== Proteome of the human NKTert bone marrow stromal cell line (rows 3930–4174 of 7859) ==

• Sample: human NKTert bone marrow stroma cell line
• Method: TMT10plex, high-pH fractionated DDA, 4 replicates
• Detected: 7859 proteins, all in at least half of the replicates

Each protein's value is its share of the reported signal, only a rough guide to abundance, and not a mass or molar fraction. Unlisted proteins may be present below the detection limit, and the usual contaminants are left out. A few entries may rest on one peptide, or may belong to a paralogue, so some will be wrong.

Protein arginine methyltransferase NDUFAF7, mitochondrial (NDUFAF7): 44 ppm; Syntaxin-3 (STX3): 44 ppm; Zinc finger protein 217 (ZNF217): 44 ppm; Nucleoside diphosphate kinase homolog 7 (NME7): 44 ppm; Nectin-3 (NECTIN3): 44 ppm; Methyl-CpG-binding domain protein 1 (MBD1): 44 ppm; Transcription initiation factor IIA subunit 1 (GTF2A1): 44 ppm; Alpha-1,3/1,6-mannosyltransferase ALG2 (ALG2): 44 ppm; Phytanoyl-CoA dioxygenase, peroxisomal (PHYH): 44 ppm; WD repeat-containing protein 89 (WDR89): 44 ppm; Pre-mRNA 3'-end-processing factor FIP1 (FIP1L1): 44 ppm; AN1-type zinc finger protein 6 (ZFAND6): 44 ppm; Protein FAM177A1 (FAM177A1): 44 ppm; Derlin-2 (DERL2): 44 ppm; Protein transport protein Sec61 subunit beta (SEC61B): 44 ppm; Serine/threonine-protein phosphatase 2A catalytic subunit alpha isoform (PPP2CA): 44 ppm; Glycogen synthase kinase-3 alpha (GSK3A): 44 ppm; COMM domain-containing protein 4 (COMMD4): 44 ppm; Eukaryotic translation initiation factor 5A-2 (EIF5A2): 44 ppm; Adenylyl cyclase-associated protein 2 (CAP2): 44 ppm; Golgi phosphoprotein 3 (GOLPH3): 44 ppm; Serine/threonine-protein phosphatase 6 regulatory ankyrin repeat subunit C (ANKRD52): 44 ppm; Exostosin-like 3 (EXTL3): 44 ppm; Calcium-regulated heat-stable protein 1 (CARHSP1): 44 ppm; Sphingosine-1-phosphate phosphatase 1 (SGPP1): 44 ppm; DNA replication ATP-dependent helicase/nuclease DNA2 (DNA2): 44 ppm; Filamin-binding LIM protein 1 (FBLIM1): 44 ppm.
Caspase (CASP1): 44 ppm; Serine/threonine-protein kinase RIO2 (RIOK2): 44 ppm; U6 snRNA-associated Sm-like protein LSm2 (LSM2): 44 ppm; TGF-beta receptor type-2 (TGFBR2): 44 ppm; B-cell lymphoma/leukemia 10 (BCL10): 43 ppm; Carbonic anhydrase 13 (CA13): 43 ppm; AP-3 complex subunit mu-1 (AP3M1): 43 ppm; Transcription initiation factor TFIID subunit 6 (TAF6): 43 ppm; Adapter molecule crk (CRK): 43 ppm; Alpha-1,6-mannosylglycoprotein 6-beta-N-acetylglucosaminyltransferase A (MGAT5): 43 ppm; Upstream stimulatory factor 1 (USF1): 43 ppm; DNA-directed RNA polymerase II subunit RPB3 (POLR2C): 43 ppm; Zinc finger and BTB domain-containing protein 38 (ZBTB38): 43 ppm; Shiftless antiviral inhibitor of ribosomal frameshifting protein (SHFL): 43 ppm; Ragulator complex protein LAMTOR2 (LAMTOR2): 43 ppm; Nucleoside diphosphate kinase (NME6): 43 ppm; Putative peripheral benzodiazepine receptor-related protein (TSPO): 43 ppm; D-glucuronyl C5-epimerase (GLCE): 43 ppm; N-acetylgalactosamine kinase (GALK2): 43 ppm; Kinesin-like protein KIF21A (KIF21A): 43 ppm; Telomeric repeat-binding factor 2-interacting protein 1 (TERF2IP): 43 ppm; Tensin-1 (TNS1): 43 ppm; HMG box transcription factor BBX (BBX): 43 ppm; Paired mesoderm homeobox protein 1 (PRRX1): 43 ppm; Ubiquitin-associated protein 1 (UBAP1): 43 ppm; Semenogelin-1 (SEMG1): 43 ppm; Sorting nexin-21 (SNX21): 43 ppm.
GATOR2 complex protein MIOS (MIOS): 43 ppm; SRSF protein kinase 2 (SRPK2): 43 ppm; Tetraspanin (CD81): 43 ppm; EF-hand calcium-binding domain-containing protein 4B (CRACR2A): 43 ppm; Conserved oligomeric Golgi complex subunit 7 (COG7): 43 ppm; Protein THEM6 (THEM6): 43 ppm; CKLF-like MARVEL transmembrane domain-containing protein 3 (CMTM3): 43 ppm; DnaJ homolog subfamily B member 14 (DNAJB14): 43 ppm; Caspase-8 (CASP8): 43 ppm; E3 ubiquitin-protein ligase NEDD4-like (NEDD4L): 43 ppm; Endoribonuclease Dicer (DICER1): 43 ppm; Arf-GAP with SH3 domain, ANK repeat and PH domain-containing protein 2 (ASAP2): 43 ppm; RAD51-associated protein 1 (RAD51AP1): 43 ppm; Glutathione peroxidase (GPX1): 43 ppm; Phosphomannomutase 1 (PMM1): 43 ppm; Actin nucleation-promoting factor WASL (WASL): 43 ppm; G patch domain-containing protein 2 (GPATCH2): 43 ppm; Large ribosomal subunit protein mL64 (GADD45GIP1): 43 ppm; Protocadherin Fat 3 (FAT3): 43 ppm; Rho guanine nucleotide exchange factor 6 (ARHGEF6): 43 ppm; ERI1 exoribonuclease 3 (ERI3): 43 ppm; Protein SPT2 homolog (SPTY2D1): 43 ppm; Kinesin-like protein KIF13A (KIF13A): 43 ppm; UPF0696 protein C11orf68 (C11orf68): 43 ppm; Transcriptional repressor NF-X1 (NFX1): 43 ppm; Integrator complex subunit 7 (INTS7): 42 ppm; Syntaxin-binding protein 5 (STXBP5): 42 ppm.
Sushi domain-containing protein 5 (SUSD5): 42 ppm; Ras GTPase-activating protein 3 (RASA3): 42 ppm; Protein-glutamine gamma-glutamyltransferase 2 (TGM2): 42 ppm; TBC1 domain family member 24 (TBC1D24): 42 ppm; Endoplasmic reticulum protein SC65 (P3H4): 42 ppm; c-Myc-binding protein (A0A087WV05): 42 ppm; Mannosyltransferase (A0A087WZ62): 42 ppm; DNA replication complex GINS protein PSF3 (GINS3): 42 ppm; Pre-mRNA-processing factor 39 (PRPF39): 42 ppm; Chondroitin sulfate N-acetylgalactosaminyltransferase 2 (CSGALNACT2): 42 ppm; Zinc finger protein 64 (ZFP64): 42 ppm; Tensin-2 (TNS2): 42 ppm; G patch domain-containing protein 11 (GPATCH11): 42 ppm; Tubulin--tyrosine ligase (TTL): 42 ppm; Alpha-N-acetylglucosaminidase (NAGLU): 42 ppm; Vitamin K epoxide reductase complex subunit 1 (VKORC1): 42 ppm; Transmembrane glycoprotein NMB (GPNMB): 42 ppm; Ragulator complex protein LAMTOR3 (LAMTOR3): 42 ppm; V-type proton ATPase subunit F (ATP6V1F): 42 ppm; Probable E3 ubiquitin-protein ligase HERC1 (HERC1): 42 ppm; Dolichyl-phosphate beta-glucosyltransferase (ALG5): 42 ppm; Hyaluronan synthase 2 (HAS2): 42 ppm; RWD domain containing 4A (RWDD4): 42 ppm; Myosin regulatory light chain 12A (MYL12A): 42 ppm; Mechanosensitive cation channel TMEM63B (TMEM63B): 42 ppm; Lysophospholipase-like protein 1 (LYPLAL1): 42 ppm; Glutamine and serine-rich protein 1 (QSER1): 42 ppm.
Glia maturation factor beta (GMFB): 42 ppm; Latent-transforming growth factor beta-binding protein 1 (LTBP1): 42 ppm; Lys-63-specific deubiquitinase BRCC36 (BRCC3): 42 ppm; Large ribosomal subunit protein mL63 (MRPL57): 42 ppm; Centrin-3 (CETN3): 41 ppm; Mixed lineage kinase domain-like protein (MLKL): 41 ppm; Polypyrimidine tract-binding protein 2 (PTBP2): 41 ppm; Reticulon-1 (RTN1): 41 ppm; GTPase KRas (KRAS): 41 ppm; Signal peptidase complex subunit 3 (SPCS3): 41 ppm; Proteasomal ATPase-associated factor 1 (PAAF1): 41 ppm; Tudor domain-containing protein 7 (TDRD7): 41 ppm; Cleavage and polyadenylation specificity factor subunit 4 (CPSF4): 41 ppm; Acyl-coenzyme A thioesterase 13 (ACOT13): 41 ppm; Nucleolar protein 9 (NOP9): 41 ppm; Ras and Rab interactor 3 (RIN3): 41 ppm; YEATS domain-containing protein 2 (YEATS2): 41 ppm; Polypeptide N-acetylgalactosaminyltransferase 5 (GALNT5): 41 ppm; Cullin-7 (CUL7): 41 ppm; Mannosyl-oligosaccharide 1,2-alpha-mannosidase IB (MAN1A2): 41 ppm; Testis-expressed protein 30 (TEX30): 41 ppm; Polyhomeotic-like protein 2 (PHC2): 41 ppm; Protein SREK1IP1 (SREK1IP1): 41 ppm; Cyclin-K (CCNK): 41 ppm; RNA-binding motif protein, X-linked 2 (RBMX2): 41 ppm; REST corepressor 3 (RCOR3): 41 ppm; TATA-box-binding protein (TBP): 41 ppm.
MAP9 protein (MAP9): 41 ppm; BSD domain-containing protein 1 (BSDC1): 41 ppm; Kynurenine--oxoglutarate transaminase 3 (KYAT3): 41 ppm; TOX high mobility group box family member 4 (TOX4): 41 ppm; 5'-nucleotidase domain-containing protein 3 (NT5DC3): 41 ppm; COMM domain-containing protein 6 (COMMD6): 41 ppm; CCDC43 protein (CCDC43): 41 ppm; NADH dehydrogenase [ubiquinone] iron-sulfur protein 7, mitochondrial (NDUFS7): 41 ppm; Protein phosphatase EYA3 (EYA3): 41 ppm; Disco-interacting protein 2 homolog A (DIP2A): 41 ppm; Activating signal cointegrator 1 complex subunit 2 (ASCC2): 41 ppm; Mothers against decapentaplegic homolog 2 (SMAD2): 41 ppm; Ras-related protein Rab-24 (RAB24): 41 ppm; V-type proton ATPase proteolipid subunit (ATP6V0C): 41 ppm; Cadherin-13 (CDH13): 41 ppm; NF-kappa-B inhibitor beta (NFKBIB): 41 ppm; A-kinase anchor protein 11 (AKAP11): 41 ppm; Phosphatidate phosphatase LPIN1 (LPIN1): 41 ppm; High affinity cationic amino acid transporter 1 (SLC7A1): 41 ppm; Vesicle transport protein SEC20 (BNIP1): 41 ppm; COMM domain-containing protein 9 (COMMD9): 41 ppm; NF-X1-type zinc finger protein NFXL1 (NFXL1): 41 ppm; RILP-like protein 1 (RILPL1): 41 ppm; NADH dehydrogenase [ubiquinone] 1 alpha subcomplex assembly factor 3 (NDUFAF3): 41 ppm; Glucoside xylosyltransferase 1 (GXYLT1): 41 ppm; Putative hydroxypyruvate isomerase (HYI): 41 ppm; Ras association domain-containing protein 8 (RASSF8): 41 ppm.
Golgi apparatus membrane protein TVP23 homolog (TVP23C-CDRT4): 40 ppm; Phosphatidylinositol 4-phosphate 5-kinase type-1 alpha (PIP5K1A): 40 ppm; Chromodomain-helicase-DNA-binding protein 8 (CHD8): 40 ppm; Semenogelin-2 (SEMG2): 40 ppm; Bridging integrator 3 (BIN3): 40 ppm; Aurora kinase B (AURKB): 40 ppm; Bifunctional 3'-5' exonuclease/ATP-dependent helicase WRN (WRN): 40 ppm; T-complex protein 11-like protein 1 (TCP11L1): 40 ppm; Serine hydroxymethyltransferase, cytosolic (SHMT1): 40 ppm; Tubulin beta-3 chain (TUBB3): 40 ppm; HCLS1-binding protein 3 (HS1BP3): 40 ppm; Trimethylguanosine synthase (TGS1): 40 ppm; RNA binding protein fox-1 homolog 2 (RBFOX2): 40 ppm; Folliculin (FLCN): 40 ppm; Coiled-coil domain-containing protein R3HCC1L (R3HCC1L): 40 ppm; Junctional adhesion molecule C (JAM3): 40 ppm; Phosphatidylinositol 3-kinase regulatory subunit alpha (PIK3R1): 40 ppm; PDZ domain-containing protein 8 (PDZD8): 40 ppm; WW domain-containing transcription regulator protein 1 (WWTR1): 40 ppm; Cytochrome b-c1 complex subunit 8 (UQCRQ): 40 ppm; Serine/threonine-protein kinase RIO3 (RIOK3): 40 ppm; COUP transcription factor 2 (NR2F2): 40 ppm; Zinc finger protein 280C (ZNF280C): 40 ppm; D-dopachrome decarboxylase (DDT): 40 ppm; Inosine-5'-monophosphate dehydrogenase (IMPDH1): 40 ppm; SUZ RNA-binding domain-containing (SZRD1): 40 ppm; SH3 and PX domain-containing protein 2A (SH3PXD2A): 40 ppm.
Equilibrative nucleoside transporter 1 (SLC29A1): 40 ppm; Enoyl-CoA delta isomerase 1, mitochondrial (ECI1): 40 ppm; Cyclin-dependent kinase 11B (CDK11B): 40 ppm; Mismatch repair endonuclease PMS2 (PMS2): 40 ppm; Beta-adrenergic receptor kinase 1 (GRK2): 40 ppm; Calcium/calmodulin-dependent protein kinase kinase 1 (CAMKK1): 40 ppm; E3 ubiquitin-protein ligase TTC3 (TTC3): 40 ppm; Cytosolic iron-sulfur assembly component 3 (CIAO3): 40 ppm; Sorting nexin-5 (SNX5): 40 ppm; Nonsense-mediated mRNA decay factor SMG9 (SMG9): 40 ppm; Pseudouridylate synthase RPUSD2 (RPUSD2): 40 ppm; Protein SAAL1 (SAAL1): 40 ppm; Diphosphoinositol polyphosphate phosphohydrolase 3-beta (NUDT11): 40 ppm; Bcl-2-like protein 1 (BCL2L1): 39 ppm; Valine--tRNA ligase, mitochondrial (VARS2): 39 ppm; Pyruvate dehydrogenase protein X component, mitochondrial (PDHX): 39 ppm; Zinc finger CCCH domain-containing protein 8 (ZC3H8): 39 ppm; Steroid receptor RNA activator 1 (SRA1): 39 ppm; Very long chain fatty acid elongase 1 (ELOVL1): 39 ppm; GDH/6PGL endoplasmic bifunctional protein (H6PD): 39 ppm; CDKN2AIP N-terminal-like protein (CDKN2AIPNL): 39 ppm; LYR motif-containing protein 4 (LYRM4): 39 ppm; Protein piccolo (PCLO): 39 ppm; Kinesin-like protein KIF13B (KIF13B): 39 ppm; Lon protease homolog 2, peroxisomal (LONP2): 39 ppm; WASH complex subunit 2C (WASHC2C): 39 ppm; Hepatocyte growth factor receptor (MET): 39 ppm.
Ribonuclease P protein subunit p29 (POP4): 39 ppm; Protein O-glucosyltransferase 2 (POGLUT2): 39 ppm; ER lumen protein-retaining receptor (KDELR1): 39 ppm; Transcription termination factor 2 (TTF2): 39 ppm; StAR-related lipid transfer protein 7, mitochondrial (STARD7): 39 ppm; Small nuclear ribonucleoprotein Sm D3 (SNRPD3): 39 ppm; Tubulin-specific chaperone cofactor E-like protein (TBCEL): 39 ppm; Sodium/potassium-transporting ATPase subunit beta-1 (ATP1B1): 39 ppm; Syndecan-1 (SDC1): 39 ppm; DNA/RNA-binding protein KIN17 (KIN): 39 ppm; 28S rRNA (uridine-N(3))-methyltransferase (SPOUT1): 39 ppm; Immunity-related GTPase family Q protein (IRGQ): 39 ppm; Polypeptide N-acetylgalactosaminyltransferase 10 (GALNT10): 39 ppm; Large ribosomal subunit protein uL30m (MRPL30): 39 ppm; HAUS augmin-like complex subunit 3 (HAUS3): 39 ppm; Acyl-CoA-binding domain-containing protein 6 (ACBD6): 39 ppm; ATP-binding cassette sub-family C member 4 (ABCC4): 39 ppm; Rab-like protein 3 (RABL3): 39 ppm; Membrane cofactor protein (CD46): 39 ppm; Ribosomal protein eL42-like (RPL36AL): 39 ppm; Rho guanine nucleotide exchange factor 17 (ARHGEF17): 39 ppm; Kinesin-like protein KIF3B (KIF3B): 39 ppm; SH3 domain-binding protein 1 (SH3BP1): 39 ppm; Zinc finger protein-like 1 (ZFPL1): 39 ppm; Mevalonate kinase (MVK): 39 ppm; Rho-related GTP-binding protein RhoC (RHOC): 39 ppm; Protein TASOR 2 (TASOR2): 39 ppm.
Kinetochore-associated protein DSN1 homolog (DSN1): 39 ppm; Epsin-2 (EPN2): 39 ppm.